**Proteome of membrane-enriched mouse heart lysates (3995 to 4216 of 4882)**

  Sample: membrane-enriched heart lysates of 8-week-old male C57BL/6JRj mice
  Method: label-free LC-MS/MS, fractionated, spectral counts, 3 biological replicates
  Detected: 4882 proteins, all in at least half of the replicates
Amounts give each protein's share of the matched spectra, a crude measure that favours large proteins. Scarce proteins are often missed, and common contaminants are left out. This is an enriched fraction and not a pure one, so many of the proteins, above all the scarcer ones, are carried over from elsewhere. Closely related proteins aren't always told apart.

gene	name	abundance (ppm)	seen in	annotated in
Rap2a	Ras-related protein Rap-2a	18	3/3	midbody and cell projection
Fas	Tumor necrosis factor receptor superfamily member 6	18	3/3	cell membrane and membrane raft
Pip5k1c	Phosphatidylinositol 4-phosphate 5-kinase type-1 gamma	18	3/3	cell membrane and endomembrane system
Cd74	H-2 class II histocompatibility antigen gamma chain	18	3/3	late endosome and lysosome
Parp14	Protein mono-ADP-ribosyltransferase PARP14	18	3/3	nucleus and cytoplasm
Rpusd3	Mitochondrial mRNA pseudouridine synthase Rpusd3	18	3/3	mitochondrion
Vps37a	Vacuolar protein sorting-associated protein 37A	18	3/3	late endosome membrane and nucleus
Gpr180	Integral membrane protein GPR180	18	3/3	membrane
Tubb2a	Tubulin beta-2A chain	18	2/3	cytoplasm and cytoskeleton
Mpig6b	Megakaryocyte and platelet inhibitory receptor G6b	18	3/3	cell membrane
Aldh16a1	Aldehyde dehydrogenase family 16 member A1	18	3/3	
Hfe	Hereditary hemochromatosis protein homolog	18	3/3	cell membrane
Rela	Transcription factor p65	18	3/3	nucleus and cytoplasm
Clip4	CAP-Gly domain-containing linker protein 4	18	3/3	
Irf3	Interferon regulatory factor 3	18	3/3	cytoplasm and nucleus
RO60	RNA-binding protein Ro60	18	3/3	cytoplasm
F3	Tissue factor	18	3/3	membrane
Hectd3	E3 ubiquitin-protein ligase HECTD3	18	3/3	cytoplasm and perinuclear region
Xxylt1	Xyloside xylosyltransferase 1	18	3/3	endoplasmic reticulum
Hypk	Huntingtin-interacting protein K	18	3/3	nucleus and cytoplasm
Nelfb	Negative elongation factor B	18	3/3	nucleus
Frmd8	FERM domain-containing protein 8	18	3/3	cytoplasm and cytosol
Snx17	Sorting nexin-17	18	3/3	cytoplasm and early endosome
Bop1	Ribosome biogenesis protein BOP1	18	3/3	nucleus and nucleolus
Rab13	Ras-related protein Rab-13	18	3/3	cell membrane and cytoplasmic vesicle membrane
Slc38a9	Neutral amino acid transporter 9	18	3/3	lysosome and late endosome membrane
Asl	Argininosuccinate lyase	18	3/3	
Cnot10	CCR4-NOT transcription complex subunit 10	17	3/3	cytoplasm and nucleus
Heatr5b	HEAT repeat-containing protein 5B	17	3/3	cytoplasm and perinuclear region
Cybc1	Cytochrome b-245 chaperone 1	17	3/3	endoplasmic reticulum
Rbm27	RNA-binding protein 27	17	3/3	cytoplasm and nucleus
Mms19	MMS19 nucleotide excision repair protein homolog	17	3/3	nucleus and cytoplasm
Rae1	mRNA export factor	17	3/3	cytoplasm and nucleus
Vps50	Syndetin	17	3/3	recycling endosome and membrane
Smim12	Small integral membrane protein 12	17	3/3	membrane
Crnkl1	Crooked neck-like protein 1	17	3/3	nucleus
Sart1	U4/U6.U5 tri-snRNP-associated protein 1	17	3/3	nucleus
Mgp	Matrix Gla protein	17	3/3	secreted
Aox1	Aldehyde oxidase 1	17	3/3	cytoplasm
Tmem87a	Transmembrane protein 87A	17	3/3	cell membrane and Golgi
Czib	CXXC motif containing zinc binding protein	17	3/3	
Baiap2	BAR/IMD domain-containing adapter protein 2	17	3/3	cytoplasm and membrane
Pip4p1	Type 1 phosphatidylinositol 4,5-bisphosphate 4-phosphatase	17	3/3	late endosome membrane and lysosome
Trpv2	Transient receptor potential cation channel subfamily V member 2	17	3/3	cell membrane and cytoplasm
Arhgef15	Rho guanine nucleotide exchange factor 15	17	3/3	cell projection and dendrite
P33monox	Putative monooxygenase p33MONOX	17	3/3	cytoplasm
Rgn	Regucalcin	17	3/3	cytoplasm
Gde1	Glycerophosphodiester phosphodiesterase 1	17	2/3	cell membrane and cytoplasmic vesicle membrane
Gar1	H/ACA ribonucleoprotein complex subunit 1	17	3/3	nucleus and nucleolus
Kpna2	Importin subunit alpha-1	17	3/3	cytoplasm and nucleus
Ppp1r18	Phostensin	17	3/3	cytoplasm and cytoskeleton
Csnk1e	Casein kinase I isoform epsilon	17	3/3	cytoplasm and nucleus
Ogfod3	2-oxoglutarate and iron-dependent oxygenase domain-containing protein 3	17	3/3	membrane
S100a8	Protein S100-A8	17	3/3	secreted and cytoplasm
Cdkn2aip	CDKN2A-interacting protein	17	3/3	nucleus and nucleoplasm
Neu3	Sialidase-3	17	3/3	cell membrane and membrane
Ddhd2	Triacylglycerol hydrolase DDHD2	17	3/3	cytoplasm and cytosol
Swi5	DNA repair protein SWI5 homolog	17	3/3	nucleus
Alg1	Chitobiosyldiphosphodolichol beta-mannosyltransferase	17	3/3	endoplasmic reticulum
Cryzl2	Quinone oxidoreductase-like protein 2	17	3/3	
Tbce	Tubulin-specific chaperone E	17	3/3	cytoplasm and cytoskeleton
Micu2	Calcium uptake protein 2, mitochondrial	17	3/3	mitochondrion
Cdk6	Cyclin-dependent kinase 6	17	3/3	cytoplasm and nucleus
Inip	SOSS complex subunit C	17	3/3	nucleus
Trappc10	Trafficking protein particle complex subunit 10	17	2/3	Golgi
Slc25a36	Solute carrier family 25 member 36	17	2/3	mitochondrion
Slit3	Slit homolog 3 protein	17	2/3	secreted
Dhrs13	Dehydrogenase/reductase SDR family member 13	17	2/3	secreted
Rpa2	Replication protein A 32 kDa subunit	17	2/3	nucleus and pml body
Fv4	MLV-related proviral Env polyprotein	17	3/3	virion membrane and cell membrane
Abcd2	ATP-binding cassette sub-family D member 2	17	3/3	peroxisome
Cd109	CD109 antigen	17	3/3	cell membrane
Sds	L-serine dehydratase/L-threonine deaminase	17	3/3	cytoplasm
Smap2	Stromal membrane-associated protein 2	17	3/3	cytoplasm
Fmc1	Protein FMC1 homolog	16	2/3	mitochondrion
Ahsa2	Activator of 90 kDa heat shock protein ATPase homolog 2	16	3/3	
Rrp12	RRP12-like protein	16	3/3	nucleus and nucleolus
Otud7b	OTU domain-containing protein 7B	16	3/3	cytoplasm and nucleus
Ostc	Oligosaccharyltransferase complex subunit OSTC	16	3/3	endoplasmic reticulum and membrane
Commd8	COMM domain-containing protein 8	16	3/3	cytoplasm and nucleus
Map2k6	Dual specificity mitogen-activated protein kinase kinase 6	16	2/3	nucleus and cytoplasm
Mark3	MAP/microtubule affinity-regulating kinase 3	16	2/3	cell membrane and cell projection
mt-Co3	Cytochrome c oxidase subunit 3	16	3/3	mitochondrion
Snrpf	Small nuclear ribonucleoprotein F	16	3/3	cytoplasm and cytosol
Asap1	Arf-GAP with SH3 domain, ANK repeat and PH domain-containing protein 1	16	3/3	cytoplasm and membrane
Mettl26	Methyltransferase-like 26	16	3/3	
Aida	Axin interactor, dorsalization-associated protein	16	3/3	
Scarb1	Scavenger receptor class B member 1	16	3/3	cell membrane and membrane
Gigyf1	GRB10-interacting GYF protein 1	16	3/3	
Tbk1	Serine/threonine-protein kinase TBK1	16	3/3	cytoplasm
Usp2	Ubiquitin carboxyl-terminal hydrolase 2	16	3/3	cytoplasm and perinuclear region
Commd5	COMM domain-containing protein 5	16	3/3	nucleus and cytoplasm
Calcrl	Calcitonin gene-related peptide type 1 receptor	16	3/3	cell membrane
Borcs7	BLOC-1-related complex subunit 7	16	3/3	lysosome
Cdc37l1	Hsp90 co-chaperone Cdc37-like 1	16	3/3	cytoplasm
Necap2	Adaptin ear-binding coat-associated protein 2	16	3/3	cytoplasmic vesicle and clathrin-coated vesicle membrane
Dip2a	Disco-interacting protein 2 homolog A	16	3/3	cell membrane and mitochondrion
Mlf1	Myeloid leukemia factor 1	16	3/3	cytoplasm and nucleus
Ubr2	E3 ubiquitin-protein ligase UBR2	16	3/3	nucleus and chromosome
Uckl1	Uridine-cytidine kinase-like 1	16	3/3	cytoplasm and nucleus
Xpo5	Exportin-5	16	3/3	nucleus and cytoplasm
Clcn3	H(+)/Cl(-) exchange transporter 3	16	3/3	cytoplasmic vesicle and secretory vesicle membrane
Ptprj	Receptor-type tyrosine-protein phosphatase eta	16	3/3	cell membrane and cell projection
Ppm1g	Protein phosphatase 1G	16	3/3	nucleus and membrane
Commd6	COMM domain-containing protein 6	16	3/3	nucleus and cytoplasm
Tmem35a	Novel acetylcholine receptor chaperone	16	3/3	peroxisome and cytoplasmic vesicle
Cyp2e1	Cytochrome P450 2E1	16	3/3	endoplasmic reticulum and microsome membrane
Lbh	Protein LBH	16	3/3	nucleus and cytoplasm
Nat10	RNA cytidine acetyltransferase	16	3/3	nucleus and nucleolus
Tmem9b	Transmembrane protein 9B	16	3/3	lysosome and early endosome membrane
Ifit3	Interferon-induced protein with tetratricopeptide repeats 3	16	3/3	cytoplasm and mitochondrion
Dok7	Protein Dok-7	16	3/3	cell membrane and synapse
Reps1	RalBP1-associated Eps domain-containing protein 1	16	3/3	membrane and clathrin-coated pit
Clec3b	Tetranectin	16	3/3	secreted
Tsc22d4	TSC22 domain family protein 4	16	3/3	nucleus and cytoplasm
Kcnj3	G protein-activated inward rectifier potassium channel 1	16	3/3	membrane
Tpd52l1	Tumor protein D53	16	3/3	
Plekha6	Pleckstrin homology domain-containing family A member 6	16	3/3	
Tmco3	Transmembrane and coiled-coil domain-containing protein 3	16	3/3	membrane
Actn3	Alpha-actinin-3	16	3/3	
Rbms2	RNA-binding motif, single-stranded-interacting protein 2	16	3/3	nucleus
Gpx7	Glutathione peroxidase 7	16	3/3	secreted
Ubxn7	UBX domain-containing protein 7	16	3/3	nucleus
Dapk3	Death-associated protein kinase 3	16	3/3	nucleus and pml body
Washc5	WASH complex subunit 5	16	3/3	cytoplasm and cytosol
C1qb	Complement C1q subcomponent subunit B	16	3/3	secreted and cell surface
Nt5m	5'(3')-deoxyribonucleotidase, mitochondrial	16	3/3	mitochondrion
Aqp7	Aquaporin-7	16	3/3	cell membrane and cytoplasmic vesicle membrane
Irak1	Interleukin-1 receptor-associated kinase 1	16	3/3	cytoplasm and nucleus
Ext2	Exostosin-2	16	3/3	Golgi and endoplasmic reticulum
Bnip3l	BCL2/adenovirus E1B 19 kDa protein-interacting protein 3-like	16	3/3	nucleus and endoplasmic reticulum
Mbl2	Mannose-binding protein C	16	3/3	secreted
Ggact	Gamma-glutamylaminecyclotransferase	16	3/3	
Vezt	Vezatin	16	3/3	cell membrane and cell projection
D2hgdh	D-2-hydroxyglutarate dehydrogenase, mitochondrial	16	2/3	mitochondrion
Fut8	Alpha-(1,6)-fucosyltransferase	16	2/3	Golgi
Dtnbp1	Dysbindin	16	3/3	cytoplasm and cytoplasmic vesicle membrane
Tab1	TGF-beta-activated kinase 1 and MAP3K7-binding protein 1	16	3/3	cytoplasm and cytosol
Fhip2a	FHF complex subunit HOOK interacting protein 2A	16	3/3	
Magi3	Membrane-associated guanylate kinase, WW and PDZ domain-containing protein 3	16	3/3	cell membrane and cell junction
Cog8	Conserved oligomeric Golgi complex subunit 8	16	3/3	Golgi
Cdan1	Codanin-1	16	3/3	cytoplasm and nucleus
Ap1s1	AP-1 complex subunit sigma-1A	16	3/3	Golgi and cytoplasmic vesicle membrane
S100b	Protein S100-B	16	3/3	cytoplasm and nucleus
Sdf2l1	Stromal cell-derived factor 2-like protein 1	16	3/3	endoplasmic reticulum
Dvl3/Dvl2	Segment polarity protein dishevelled homolog DVL-3	16	3/3	cytoplasm
Dlgap4	Disks large-associated protein 4	16	3/3	membrane
Emc4	ER membrane protein complex subunit 4	16	3/3	endoplasmic reticulum
Nagpa	N-acetylglucosamine-1-phosphodiester alpha-N-acetylglucosaminidase	16	3/3	Golgi
Dkk3	Dickkopf-related protein 3	16	3/3	secreted
Cc2d1a	Coiled-coil and C2 domain-containing protein 1A	16	3/3	cytoplasm and nucleus
Nmi	N-myc-interactor	16	3/3	cytoplasm and nucleus
Tmem38a	Trimeric intracellular cation channel type A	16	3/3	sarcoplasmic reticulum membrane and nucleus
Mycbp2	E3 ubiquitin-protein ligase MYCBP2	16	3/3	nucleus and cell projection
Rabep2	Rab GTPase-binding effector protein 2	16	3/3	cytoplasm and early endosome
Ilkap	Integrin-linked kinase-associated serine/threonine phosphatase 2C	16	3/3	cytoplasm
Col1a1	Collagen alpha-1(I) chain	16	3/3	secreted and extracellular space
Nup43	Nucleoporin Nup43	16	3/3	chromosome and centromere
Arsa	Arylsulfatase A	16	3/3	endoplasmic reticulum and lysosome
Tfpi	Tissue factor pathway inhibitor	16	3/3	secreted
Mapkapk3	MAP kinase-activated protein kinase 3	15	3/3	nucleus and cytoplasm
Tpcn1	Two pore calcium channel protein 1	15	3/3	lysosome and endosome membrane
Pde1c	Dual specificity calcium/calmodulin-dependent 3',5'-cyclic nucleotide phosphodiesterase 1C	15	3/3	lysosome
Rpap3	RNA polymerase II-associated protein 3	15	3/3	
Srp14	Signal recognition particle 14 kDa protein	15	3/3	cytoplasm
Iqgap2	Ras GTPase-activating-like protein IQGAP2	15	3/3	
Atp23	Mitochondrial inner membrane protease ATP23 homolog	15	3/3	
Ranbp9	Ran-binding protein 9	15	3/3	cytoplasm and cell membrane
Larp4	La-related protein 4	15	3/3	cytoplasm and stress granule
Ddx47	Probable ATP-dependent RNA helicase DDX47	15	3/3	nucleus and nucleolus
Fam3a	Protein FAM3A	15	3/3	secreted
Retreg3	Reticulophagy regulator 3	15	3/3	endoplasmic reticulum
Ipo4	Importin-4	15	3/3	cytoplasm and nucleus
Ppp3cc	Serine/threonine-protein phosphatase 2B catalytic subunit gamma isoform	15	3/3	mitochondrion
Alox5	Polyunsaturated fatty acid 5-lipoxygenase	15	3/3	cytoplasm and nucleus
Polr2d	DNA-directed RNA polymerase II subunit RPB4	15	3/3	nucleus
Commd7	COMM domain-containing protein 7	15	3/3	cytoplasmic vesicle
C2	Complement C2	15	3/3	secreted and cell surface
Lpcat1	Lysophosphatidylcholine acyltransferase 1	15	3/3	endoplasmic reticulum and Golgi
Susd2	Sushi domain-containing protein 2	15	3/3	cell membrane
Casp6	Caspase-6	15	3/3	cytoplasm and nucleus
Ergic3	Endoplasmic reticulum-Golgi intermediate compartment protein 3	15	3/3	endoplasmic reticulum and Golgi
Ebp	3-beta-hydroxysteroid-Delta(8),Delta(7)-isomerase	15	3/3	endoplasmic reticulum and nucleus
Vamp7	Vesicle-associated membrane protein 7	15	3/3	cytoplasmic vesicle and secretory vesicle membrane
Sf3b6	Splicing factor 3B subunit 6	15	3/3	nucleus
Psmf1	Proteasome inhibitor PI31 subunit	15	3/3	cytoplasm and endoplasmic reticulum
Hmgcs1	Hydroxymethylglutaryl-CoA synthase, cytoplasmic	15	3/3	cytoplasm
Spon1	Spondin-1	15	3/3	secreted and extracellular space
Adcy4	Adenylate cyclase type 4	15	3/3	cell membrane and cytoplasm
Smoc2	SPARC-related modular calcium-binding protein 2	15	3/3	secreted and extracellular space
Drap1	Dr1-associated corepressor	15	3/3	nucleus
Derl2	Derlin-2	15	3/3	endoplasmic reticulum
Fbxw5	F-box/WD repeat-containing protein 5	15	3/3	cytoplasm
C2cd2l	Phospholipid transfer protein C2CD2L	15	3/3	endoplasmic reticulum and cell membrane
Stim2	Stromal interaction molecule 2	15	3/3	endoplasmic reticulum
Arhgap26	Rho GTPase-activating protein 26	15	3/3	cell junction and focal adhesion
Rprd2	Regulation of nuclear pre-mRNA domain-containing protein 2	15	3/3	
Rnf31	E3 ubiquitin-protein ligase RNF31	15	3/3	cytoplasm
Cdc42ep4	Cdc42 effector protein 4	15	3/3	endomembrane system and cytoplasm
Cdc23	Cell division cycle protein 23 homolog	15	3/3	
Cpsf3	Cleavage and polyadenylation specificity factor subunit 3	15	3/3	nucleus
C1qc	Complement C1q subcomponent subunit C	15	3/3	secreted and cell surface
Prcp	Lysosomal Pro-X carboxypeptidase	15	3/3	lysosome
Sfxn2	Sideroflexin-2	15	3/3	mitochondrion
Clec2d	C-type lectin domain family 2 member D	15	3/3	cell membrane
Apod	Apolipoprotein D	15	3/3	secreted
Dctpp1	dCTP pyrophosphatase 1	15	3/3	cytoplasm and cytosol
Fip1l1	Pre-mRNA 3'-end-processing factor FIP1	15	3/3	nucleus
Eif2b5	Translation initiation factor eIF2B subunit epsilon	15	3/3	cytoplasm and cytosol
Coq10b	Coenzyme Q-binding protein COQ10 homolog B, mitochondrial	15	3/3	mitochondrion
Reck	Reversion-inducing cysteine-rich protein with Kazal motifs	15	3/3	cell membrane
Ccs	Copper chaperone for superoxide dismutase	15	3/3	cytoplasm
Cdk17	Cyclin-dependent kinase 17	15	3/3	
Dhx36	ATP-dependent DNA/RNA helicase DHX36	15	3/3	nucleus and cytoplasm
Ass1	Argininosuccinate synthase	15	3/3	cytoplasm and cytosol
Ifi35	Interferon-induced 35 kDa protein homolog	15	3/3	cytoplasm and nucleus
Ifi211/Ifi205a	Interferon-activable protein 211	15	3/3	nucleus
Mtmr3	Phosphatidylinositol-3,5-bisphosphate 3-phosphatase MTMR3	15	3/3	cytoplasm and cytosol
Kif16b	Kinesin-like protein KIF16B	15	3/3	cytoplasm and cytoskeleton
Txlna	Alpha-taxilin	15	2/3	
Irf2bp2	Interferon regulatory factor 2-binding protein 2	15	2/3	cytoplasm and nucleus
Slc25a44	Solute carrier family 25 member 44	15	3/3	mitochondrion